Vitis vinifera VIT_05s0020g04480 (Pyruvate kinase)

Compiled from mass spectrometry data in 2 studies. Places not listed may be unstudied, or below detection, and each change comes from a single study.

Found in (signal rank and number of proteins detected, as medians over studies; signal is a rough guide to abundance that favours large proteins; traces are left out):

* berry mesocarp  #870 of 1400 (1 study)
* leaf (Vitis vinifera with Grapevine red blotch virus)  #1800 of 3000 (1 study)
* leaf  #1800 of 2900 (1 study)

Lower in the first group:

* veraison vs pre-veraison, in berry mesocarp of Niagara Rosada grapevine: 7.2× (n=3)
* post-veraison vs pre-veraison, in berry mesocarp of Niagara Rosada grapevine: 5.7× (n=3)